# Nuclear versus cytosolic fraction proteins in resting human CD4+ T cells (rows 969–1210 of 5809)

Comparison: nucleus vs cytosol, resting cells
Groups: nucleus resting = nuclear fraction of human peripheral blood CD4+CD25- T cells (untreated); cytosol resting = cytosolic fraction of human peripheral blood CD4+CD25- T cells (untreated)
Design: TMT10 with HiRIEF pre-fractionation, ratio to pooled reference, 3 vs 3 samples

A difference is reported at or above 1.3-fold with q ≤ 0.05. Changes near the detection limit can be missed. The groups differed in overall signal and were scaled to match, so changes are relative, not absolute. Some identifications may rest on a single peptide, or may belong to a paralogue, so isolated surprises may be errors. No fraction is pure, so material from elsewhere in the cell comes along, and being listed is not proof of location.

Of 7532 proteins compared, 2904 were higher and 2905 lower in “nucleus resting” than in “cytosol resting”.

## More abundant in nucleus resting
DHX9 (ATP-dependent RNA helicase A) [Q08211]: 6.4x, 3/3 agree; NFRKB (Nuclear factor related to kappa-B-binding protein) [Q6P4R8]: 6.4x, 3/3 agree; ZNF652 (Zinc finger protein 652) [Q9Y2D9]: 6.4x, 3/3 agree; TTF1 (Transcription termination factor 1) [Q15361]: 6.4x, 3/3 agree; DDX23 (Probable ATP-dependent RNA helicase DDX23) [Q9BUQ8]: 6.4x, 3/3 agree; ADNP (Activity-dependent neuroprotector homeobox protein) [Q9H2P0]: 6.4x, 3/3 agree; ORC3 (Origin recognition complex subunit 3) [Q9UBD5]: 6.4x, 3/3 agree; RBM34 (RNA-binding protein 34) [P42696]: 6.4x, 3/3 agree; INTS2 (integrator complex subunit 2) [ENSP00000251334.6]: 6.4x, 3/3 agree; MAFG (Transcription factor MafG) [O15525]: 6.4x, 3/3 agree; AKAP17A (A-kinase anchor protein 17A) [Q02040]: 6.3x, 3/3 agree; TAF9 (Transcription initiation factor TFIID subunit 9) [Q16594]: 6.3x, 3/3 agree; CUX1 (Homeobox protein cut-like 1) [P39880]: 6.3x, 3/3 agree; VRK1 (Serine/threonine-protein kinase VRK1) [Q99986]: 6.3x, 3/3 agree; ILF2 (interleukin enhancer binding factor 2) [ENSP00000482909.1]: 6.3x, 3/3 agree; INTS7 (Integrator complex subunit 7) [Q9NVH2]: 6.3x, 3/3 agree; RPS19BP1 (Active regulator of SIRT1) [Q86WX3]: 6.3x, 3/3 agree; ING4 (Inhibitor of growth protein 4) [Q9UNL4]: 6.3x, 3/3 agree; SCAF1 (Splicing factor, arginine/serine-rich 19) [Q9H7N4]: 6.2x, 3/3 agree; KANSL3 (KAT8 regulatory NSL complex subunit 3) [Q9P2N6]: 6.2x, 3/3 agree; TMPO (Lamina-associated polypeptide 2, isoforms beta/gamma) [P42167]: 6.2x, 3/3 agree; CPSF1 (Cleavage and polyadenylation specificity factor subunit 1) [Q10570]: 6.2x, 3/3 agree; C18orf21 (chromosome 18 open reading frame 21) [ENSP00000269194.6]: 6.2x, 2/2 agree; XAB2 (Pre-mRNA-splicing factor SYF1) [Q9HCS7]: 6.2x, 3/3 agree; BANP (Protein BANP) [Q8N9N5]: 6.2x, 3/3 agree; WDR3 (WD repeat-containing protein 3) [Q9UNX4]: 6.2x, 3/3 agree; RBBP4 (Histone-binding protein RBBP4) [Q09028]: 6.2x, 2/2 agree; PTBP1 (Polypyrimidine tract-binding protein 1) [P26599]: 6.2x, 3/3 agree.
BRIX1 (Ribosome biogenesis protein BRX1 homolog) [Q8TDN6]: 6.2x, 3/3 agree; FTSJ3 (pre-rRNA 2'-O-ribose RNA methyltransferase FTSJ3) [Q8IY81]: 6.2x, 3/3 agree; NKTR (NK-tumor recognition protein) [P30414]: 6.2x, 3/3 agree; SIN3A (Paired amphipathic helix protein Sin3a) [Q96ST3]: 6.2x, 3/3 agree; UHRF2 (E3 ubiquitin-protein ligase UHRF2) [Q96PU4]: 6.2x, 3/3 agree; GATAD1 (GATA zinc finger domain-containing protein 1) [Q8WUU5]: 6.2x, 3/3 agree; ELAVL1 (ELAV-like protein 1) [Q15717]: 6.2x, 3/3 agree; ZNF639 (Zinc finger protein 639) [Q9UID6]: 6.1x, 3/3 agree; CAAP1 (Caspase activity and apoptosis inhibitor 1) [Q9H8G2]: 6.1x, 3/3 agree; TADA1 (Transcriptional adapter 1) [Q96BN2]: 6.1x, 3/3 agree; KNOP1 (Lysine-rich nucleolar protein 1) [Q1ED39]: 6.1x, 3/3 agree; CHD2 (Chromodomain-helicase-DNA-binding protein 2) [O14647]: 6.1x, 3/3 agree; H3C15 (Histone H3.2) [Q71DI3]: 6.1x, 3/3 agree; SUN1 (Sad1 and UNC84 domain containing 1) [ENSP00000409909.1]: 6.1x, 2/2 agree; MSL1 (male specific lethal 1 homolog) [ENSP00000462731.1]: 6.1x, 3/3 agree; DNTTIP1 (Deoxynucleotidyltransferase terminal-interacting protein 1) [Q9H147]: 6.1x, 3/3 agree; RREB1 (Ras-responsive element-binding protein 1) [Q92766]: 6.1x, 3/3 agree; INTS5 (Integrator complex subunit 5) [Q6P9B9]: 6.1x, 3/3 agree; UTP18 (U3 small nucleolar RNA-associated protein 18 homolog) [Q9Y5J1]: 6.1x, 3/3 agree; UTP3 (Something about silencing protein 10) [Q9NQZ2]: 6.1x, 3/3 agree; ZNF146 (Zinc finger protein OZF) [Q15072]: 6.1x, 3/3 agree; PHF20 (PHD finger protein 20) [Q9BVI0]: 6.1x, 3/3 agree; AQR (RNA helicase aquarius) [O60306]: 6x, 3/3 agree; MORF4L1 (Mortality factor 4-like protein 1) [Q9UBU8]: 6x, 3/3 agree; HNRNPU (Heterogeneous nuclear ribonucleoprotein U) [Q00839]: 6x, 3/3 agree; LCOR (ligand dependent nuclear receptor corepressor) [ENSP00000286067.2]: 6x, 3/3 agree; MGA (MGA, MAX dimerization protein) [ENSP00000442467.1]: 6x, 3/3 agree; MSL3 (male-specific lethal 3 homolog (Drosophila)) [ENSP00000370069.3]: 6x, 3/3 agree.
NONO (Non-POU domain-containing octamer-binding protein) [Q15233]: 6x, 3/3 agree; ANKRD11 (Ankyrin repeat domain-containing protein 11) [Q6UB99]: 6x, 3/3 agree; ADARB1 (Double-stranded RNA-specific editase 1) [P78563]: 6x, 3/3 agree; NTHL1 (Endonuclease III-like protein 1) [P78549]: 6x, 3/3 agree; RBM17 (Splicing factor 45) [Q96I25]: 6x, 3/3 agree; MTPAP (Poly(A) RNA polymerase, mitochondrial) [Q9NVV4]: 6x, 3/3 agree; EGR3 (Early growth response protein 3) [Q06889]: 6x, 2/2 agree; C1orf174 (UPF0688 protein C1orf174) [Q8IYL3]: 6x, 3/3 agree; DDX50 (ATP-dependent RNA helicase DDX50) [Q9BQ39]: 6x, 3/3 agree; SCML2 (Sex comb on midleg-like protein 2) [Q9UQR0]: 6x, 3/3 agree; POLR1E (DNA-directed RNA polymerase I subunit RPA49) [Q9GZS1]: 6x, 3/3 agree; HNRNPAB (Heterogeneous nuclear ribonucleoprotein A/B) [Q99729]: 5.9x, 3/3 agree; C2orf42 (Uncharacterized protein C2orf42) [Q9NWW7]: 5.9x, 3/3 agree; TRERF1 (Transcriptional-regulating factor 1) [Q96PN7]: 5.9x, 3/3 agree; BCLAF1 (Bcl-2-associated transcription factor 1) [Q9NYF8]: 5.9x, 3/3 agree; CLK4 (Dual specificity protein kinase CLK4) [Q9HAZ1]: 5.9x, 3/3 agree; KDM1B (Lysine-specific histone demethylase 2) [Q8NB78]: 5.9x, 3/3 agree; EHMT1 (euchromatic histone lysine methyltransferase 1) [ENSP00000490328.1]: 5.9x, 3/3 agree; ZNHIT1 (Zinc finger HIT domain-containing protein 1) [O43257]: 5.9x, 2/2 agree; BRD8 (bromodomain containing 8) [ENSP00000398084.1]: 5.9x, 3/3 agree; INTS8 (Integrator complex subunit 8) [Q75QN2]: 5.9x, 3/3 agree; DDX39A (ATP-dependent RNA helicase DDX39A) [O00148]: 5.9x, 3/3 agree; POLR2A (polymerase (RNA) II subunit A) [ENSP00000480158.1]: 5.9x, 3/3 agree; CEBPB (CCAAT/enhancer-binding protein beta) [P17676]: 5.9x, 3/3 agree; KAT2A (Histone acetyltransferase KAT2A) [Q92830]: 5.9x, 3/3 agree; PRPF38A (Pre-mRNA-splicing factor 38A) [Q8NAV1]: 5.9x, 3/3 agree; ZCCHC8 (Zinc finger CCHC domain-containing protein 8) [Q6NZY4]: 5.9x, 3/3 agree; PPIG (Peptidyl-prolyl cis-trans isomerase G) [Q13427]: 5.9x, 3/3 agree.
KAT14 (Cysteine-rich protein 2-binding protein) [Q9H8E8]: 5.9x, 3/3 agree; CREBL2 (cAMP-responsive element-binding protein-like 2) [O60519]: 5.9x, 2/2 agree; KLF3 (Krueppel-like factor 3) [P57682]: 5.8x, 3/3 agree; WAPL (Wings apart-like protein homolog) [Q7Z5K2]: 5.8x, 3/3 agree; TFAP4 (Transcription factor AP-4) [Q01664]: 5.8x, 3/3 agree; PELP1 (Proline-, glutamic acid- and leucine-rich protein 1) [Q8IZL8]: 5.8x, 3/3 agree; CETN2 (Centrin-2) [P41208]: 5.8x, 3/3 agree; ZNF174 (Zinc finger protein 174) [Q15697]: 5.8x, 3/3 agree; RSF1 (Remodeling and spacing factor 1) [Q96T23]: 5.8x, 3/3 agree; RUNX1 (Runt-related transcription factor 1) [Q01196]: 5.8x, 3/3 agree; SUN1 (SUN domain-containing protein 1) [O94901]: 5.8x, 2/2 agree; MTCH2 (mitochondrial carrier 2) [ENSP00000432043.1]: 5.8x, 2/2 agree; MAD1L1 (Mitotic spindle assembly checkpoint protein MAD1) [Q9Y6D9]: 5.8x, 3/3 agree; JUNB (Transcription factor JunB) [P17275]: 5.8x, 3/3 agree; RNPC3 (RNA-binding region-containing protein 3) [Q96LT9]: 5.8x, 3/3 agree; MAX (Protein max) [P61244]: 5.8x, 3/3 agree; PRPF3 (U4/U6 small nuclear ribonucleoprotein Prp3) [O43395]: 5.8x, 3/3 agree; U2AF1 (Splicing factor U2AF 35 kDa subunit) [Q01081]: 5.8x, 3/3 agree; YBEY (Endoribonuclease YbeY) [P58557]: 5.7x, 2/2 agree; JTB (Protein JTB) [O76095]: 5.7x, 3/3 agree; STOML2 (stomatin like 2) [ENSP00000434531.1]: 5.7x, 2/2 agree; BOD1L1 (Biorientation of chromosomes in cell division protein 1-like 1) [Q8NFC6]: 5.7x, 3/3 agree; ZNF611 (Zinc finger protein 611) [Q8N823]: 5.7x, 2/2 agree; MPG (N-methylpurine DNA glycosylase) [ENSP00000388097.1]: 5.7x, 3/3 agree; SNIP1 (Smad nuclear-interacting protein 1) [Q8TAD8]: 5.7x, 3/3 agree; INTS10 (Integrator complex subunit 10) [Q9NVR2]: 5.7x, 3/3 agree; ZBTB7B (Zinc finger and BTB domain-containing protein 7B) [O15156]: 5.7x, 3/3 agree; ARID5A (AT-rich interactive domain-containing protein 5A) [Q03989]: 5.7x, 3/3 agree.
H2BC26 (Histone H2B type 3-B) [Q8N257]: 5.7x, 3/3 agree; ZBTB4 (Zinc finger and BTB domain-containing protein 4) [Q9P1Z0]: 5.7x, 3/3 agree; UQCC4 (Ubiquinol-cytochrome c reductase complex assembly factor 4) [Q4G0I0]: 5.7x, 3/3 agree; FAM111A (Serine protease FAM111A) [Q96PZ2]: 5.6x, 3/3 agree; RRP36 (Ribosomal RNA processing protein 36 homolog) [Q96EU6]: 5.6x, 3/3 agree; PWWP2A (PWWP domain-containing protein 2A) [Q96N64]: 5.6x, 3/3 agree; NSMCE3 (Non-structural maintenance of chromosomes element 3 homolog) [Q96MG7]: 5.6x, 3/3 agree; TRAM1 (translocation associated membrane protein 1) [ENSP00000428052.1]: 5.6x, 3/3 agree; KHDRBS1 (KH domain-containing, RNA-binding, signal transduction-associated protein 1) [Q07666]: 5.6x, 3/3 agree.

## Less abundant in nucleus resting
CPNE1 (copine 1) [ENSP00000415597.1]: 4.7x, 3/3 agree; RPIA (Ribose-5-phosphate isomerase) [P49247]: 4.7x, 3/3 agree; CDC37 (cell division cycle 37) [ENSP00000465724.1]: 4.7x, 2/2 agree; MOB3A (MOB kinase activator 3A) [Q96BX8]: 4.7x, 3/3 agree; RCHY1 (RING finger and CHY zinc finger domain-containing protein 1) [Q96PM5]: 4.7x, 3/3 agree; FRY (FRY microtubule binding protein) [ENSP00000369600.4]: 4.7x, 2/2 agree; AKT2 (RAC-beta serine/threonine-protein kinase) [P31751]: 4.7x, 3/3 agree; IMPA1 (Inositol monophosphatase 1) [P29218]: 4.7x, 3/3 agree; NT5C3B (5'-nucleotidase, cytosolic IIIB) [ENSP00000397742.1]: 4.7x, 2/2 agree; PTMA (prothymosin, alpha) [ENSP00000386519.1]: 4.7x, 3/3 agree; VAV1 (vav guanine nucleotide exchange factor 1) [ENSP00000443242.2]: 4.7x, 3/3 agree; RNF31 (E3 ubiquitin-protein ligase RNF31) [Q96EP0]: 4.7x, 3/3 agree; NDOR1 (NADPH-dependent diflavin oxidoreductase 1) [Q9UHB4]: 4.7x, 3/3 agree; PGD (6-phosphogluconate dehydrogenase, decarboxylating) [P52209]: 4.7x, 3/3 agree; IFIH1 (interferon induced with helicase C domain 1) [ENSP00000263642.2]: 4.7x, 3/3 agree; CRBN (cereblon) [ENSP00000411047.1]: 4.7x, 3/3 agree; CRLF3 (Cytokine receptor-like factor 3) [Q8IUI8]: 4.7x, 3/3 agree; NUDC (Nuclear migration protein nudC) [Q9Y266]: 4.7x, 3/3 agree; PPP2R5A (Serine/threonine-protein phosphatase 2A 56 kDa regulatory subunit alpha isoform) [Q15172]: 4.7x, 3/3 agree; HSPA14 (Heat shock 70 kDa protein 14) [Q0VDF9]: 4.7x, 3/3 agree.
OPTN (Optineurin) [Q96CV9]: 4.7x, 3/3 agree; MTR (Methionine synthase) [Q99707]: 4.6x, 3/3 agree; PITHD1 (PITH domain containing 1) [ENSP00000363648.1]: 4.6x, 2/2 agree; IRAK4 (Interleukin-1 receptor-associated kinase 4) [Q9NWZ3]: 4.6x, 3/3 agree; SNX17 (Sorting nexin-17) [Q15036]: 4.6x, 3/3 agree; TBC1D4 (TBC1 domain family member 4) [O60343]: 4.6x, 3/3 agree; PITPNA (Phosphatidylinositol transfer protein alpha isoform) [Q00169]: 4.6x, 3/3 agree; PGP (Glycerol-3-phosphate phosphatase) [A6NDG6]: 4.6x, 3/3 agree; CAPN7 (Calpain-7) [Q9Y6W3]: 4.6x, 3/3 agree; PARVB (parvin beta) [ENSP00000482511.1]: 4.6x, 3/3 agree; IFT27 (Intraflagellar transport protein 27 homolog) [Q9BW83]: 4.6x, 3/3 agree; BROX (BRO1 domain-containing protein BROX) [Q5VW32]: 4.6x, 3/3 agree; HPCAL4 (Hippocalcin-like protein 4) [Q9UM19]: 4.6x, 3/3 agree; CAST (calpastatin) [ENSP00000425721.1]: 4.6x, 3/3 agree; ASL (Argininosuccinate lyase) [P04424]: 4.6x, 3/3 agree; TBCA (tubulin folding cofactor A) [ENSP00000429313.1]: 4.6x, 3/3 agree; DENND10 (DENN domain-containing protein 10) [Q8TCE6]: 4.6x, 3/3 agree; PGM2 (Phosphopentomutase) [Q96G03]: 4.6x, 3/3 agree; FLNA (Filamin-A) [P21333]: 4.6x, 3/3 agree; PTMS (Parathymosin) [P20962]: 4.6x, 3/3 agree.
INPP5B (Type II inositol 1,4,5-trisphosphate 5-phosphatase) [P32019]: 4.6x, 3/3 agree; STAM2 (Signal transducing adapter molecule 2) [O75886]: 4.6x, 3/3 agree; PAK2 (Serine/threonine-protein kinase PAK 2) [Q13177]: 4.6x, 3/3 agree; GAPVD1 (GTPase-activating protein and VPS9 domain-containing protein 1) [Q14C86]: 4.6x, 3/3 agree; OXSR1 (Serine/threonine-protein kinase OSR1) [O95747]: 4.6x, 3/3 agree; PPP1R7 (Protein phosphatase 1 regulatory subunit 7) [Q15435]: 4.6x, 3/3 agree; DENR (Density-regulated protein) [O43583]: 4.6x, 3/3 agree; PRKAB1 (5'-AMP-activated protein kinase subunit beta-1) [Q9Y478]: 4.6x, 3/3 agree; PTPRE (Receptor-type tyrosine-protein phosphatase epsilon) [P23469]: 4.6x, 3/3 agree; SERPINB1 (Leukocyte elastase inhibitor) [P30740]: 4.6x, 3/3 agree; NECAP2 (Adaptin ear-binding coat-associated protein 2) [Q9NVZ3]: 4.6x, 3/3 agree; NIBAN1 (Protein Niban 1) [Q9BZQ8]: 4.6x, 3/3 agree; PAICS (phosphoribosylaminoimidazole carboxylase) [ENSP00000424053.1]: 4.6x, 3/3 agree; PANK4 (4'-phosphopantetheine phosphatase) [Q9NVE7]: 4.6x, 3/3 agree; MAPK15 (Mitogen-activated protein kinase 15) [Q8TD08]: 4.6x, 3/3 agree; VCL (Vinculin) [P18206]: 4.5x, 3/3 agree; POLE4 (DNA polymerase epsilon subunit 4) [Q9NR33]: 4.5x, 3/3 agree; ARAP1 (Arf-GAP with Rho-GAP domain, ANK repeat and PH domain-containing protein 1) [Q96P48]: 4.5x, 3/3 agree; PFKP (ATP-dependent 6-phosphofructokinase, platelet type) [Q01813]: 4.5x, 3/3 agree; RAP1GDS1 (Rap1 GTPase-GDP dissociation stimulator 1) [P52306]: 4.5x, 3/3 agree.
CAMK2D (Calcium/calmodulin-dependent protein kinase type II subunit delta) [Q13557]: 4.5x, 3/3 agree; PEX5 (Peroxisomal targeting signal 1 receptor) [P50542]: 4.5x, 3/3 agree; NUDT5 (ADP-sugar pyrophosphatase) [Q9UKK9]: 4.5x, 3/3 agree; DIAPH1 (Protein diaphanous homolog 1) [O60610]: 4.5x, 3/3 agree; GSTO1 (Glutathione S-transferase omega-1) [P78417]: 4.5x, 3/3 agree; CNDP2 (Cytosolic non-specific dipeptidase) [Q96KP4]: 4.5x, 3/3 agree; AGL (Glycogen debranching enzyme) [P35573]: 4.5x, 3/3 agree; MYH9 (Myosin-9) [P35579]: 4.5x, 3/3 agree; STMN1 (Stathmin) [P16949]: 4.5x, 3/3 agree; GGCT (Gamma-glutamylcyclotransferase) [O75223]: 4.5x, 3/3 agree; AKR1B1 (Aldo-keto reductase family 1 member B1) [P15121]: 4.5x, 3/3 agree; GSDMB (Gasdermin-B) [Q8TAX9]: 4.5x, 3/3 agree; SEPT3 (septin 3) [ENSP00000383956.1]: 4.5x, 3/3 agree; MAPKAPK2 (MAP kinase-activated protein kinase 2) [P49137]: 4.5x, 3/3 agree; IDH1 (Isocitrate dehydrogenase [NADP] cytoplasmic) [O75874]: 4.5x, 3/3 agree; ANK1 (Ankyrin-1) [P16157]: 4.5x, 3/3 agree; MTHFR (Methylenetetrahydrofolate reductase (NADPH)) [P42898]: 4.5x, 3/3 agree; YWHAH (14-3-3 protein eta) [Q04917]: 4.5x, 3/3 agree; USP9X (Ubiquitin carboxyl-terminal hydrolase 9X) [Q93008]: 4.5x, 3/3 agree; UBQLN2 (Ubiquilin-2) [Q9UHD9]: 4.5x, 3/3 agree.
ACSS2 (Acetyl-coenzyme A synthetase, cytoplasmic) [Q9NR19]: 4.5x, 3/3 agree; TXNRD1 (thioredoxin reductase 1) [ENSP00000347020.7]: 4.5x, 3/3 agree; FAM118B (family with sequence similarity 118 member B) [ENSP00000434952.1]: 4.5x, 3/3 agree; GGACT (Gamma-glutamylaminecyclotransferase) [Q9BVM4]: 4.5x, 3/3 agree; TBC1D22B (TBC1 domain family member 22B) [Q9NU19]: 4.5x, 2/2 agree; STRAP (Serine-threonine kinase receptor-associated protein) [Q9Y3F4]: 4.5x, 3/3 agree; JMJD7 (Bifunctional peptidase and (3S)-lysyl hydroxylase JMJD7) [P0C870]: 4.5x, 3/3 agree; DNPH1 (5-hydroxymethyl-dUMP N-hydrolase) [O43598]: 4.5x, 3/3 agree; LIX1L (LIX1-like protein) [Q8IVB5]: 4.4x, 3/3 agree; RABGEF1 (Rab5 GDP/GTP exchange factor) [Q9UJ41]: 4.4x, 3/3 agree; TOLLIP (Toll-interacting protein) [Q9H0E2]: 4.4x, 3/3 agree; EHD1 (EH domain-containing protein 1) [Q9H4M9]: 4.4x, 3/3 agree; FRYL (FRY like transcription coactivator) [ENSP00000422408.2]: 4.4x, 2/2 agree; EIF3M (Eukaryotic translation initiation factor 3 subunit M) [Q7L2H7]: 4.4x, 3/3 agree; ATP6V1C1 (V-type proton ATPase subunit C 1) [P21283]: 4.4x, 3/3 agree; UGP2 (UTP--glucose-1-phosphate uridylyltransferase) [Q16851]: 4.4x, 3/3 agree; GCA (grancalcin) [ENSP00000233612.4]: 4.4x, 3/3 agree; UROD (Uroporphyrinogen decarboxylase) [P06132]: 4.4x, 3/3 agree; IPO4 (Importin-4) [Q8TEX9]: 4.4x, 3/3 agree; TPRKB (EKC/KEOPS complex subunit TPRKB) [Q9Y3C4]: 4.4x, 3/3 agree.
HIKESHI (Hikeshi, heat shock protein nuclear import factor) [ENSP00000432699.1]: 4.4x, 3/3 agree; SKIC3 (Superkiller complex protein 3) [Q6PGP7]: 4.4x, 3/3 agree; SH2D1A (SH2 domain-containing protein 1A) [O60880]: 4.4x, 3/3 agree; AKT1 (RAC-alpha serine/threonine-protein kinase) [P31749]: 4.4x, 3/3 agree; RAB28 (Ras-related protein Rab-28) [P51157]: 4.4x, 3/3 agree; NUDT15 (Nucleotide triphosphate diphosphatase NUDT15) [Q9NV35]: 4.4x, 3/3 agree; ST13 (Hsc70-interacting protein) [P50502]: 4.4x, 3/3 agree; UBR4 (E3 ubiquitin-protein ligase UBR4) [Q5T4S7]: 4.4x, 3/3 agree; PSMG3 (Proteasome assembly chaperone 3) [Q9BT73]: 4.4x, 3/3 agree; PIK3R1 (Phosphatidylinositol 3-kinase regulatory subunit alpha) [P27986]: 4.4x, 3/3 agree; FRYL (Protein furry homolog-like) [O94915]: 4.4x, 3/3 agree; CNN2 (calponin 2) [ENSP00000457968.1]: 4.4x, 3/3 agree; CFL1 (Cofilin-1) [P23528]: 4.4x, 3/3 agree; STAT4 (Signal transducer and activator of transcription 4) [Q14765]: 4.4x, 3/3 agree; AIMP1 (Aminoacyl tRNA synthase complex-interacting multifunctional protein 1) [Q12904]: 4.4x, 3/3 agree; STAT2 (Signal transducer and activator of transcription 2) [P52630]: 4.4x, 3/3 agree; RGS14 (regulator of G-protein signaling 14) [ENSP00000422329.1]: 4.4x, 3/3 agree; KIF3A (Kinesin-like protein KIF3A) [Q9Y496]: 4.4x, 3/3 agree; RRM2B (Ribonucleoside-diphosphate reductase subunit M2 B) [Q7LG56]: 4.4x, 3/3 agree; GMDS (GDP-mannose 4,6 dehydratase) [O60547]: 4.4x, 3/3 agree.
NUB1 (NEDD8 ultimate buster 1) [Q9Y5A7]: 4.4x, 3/3 agree.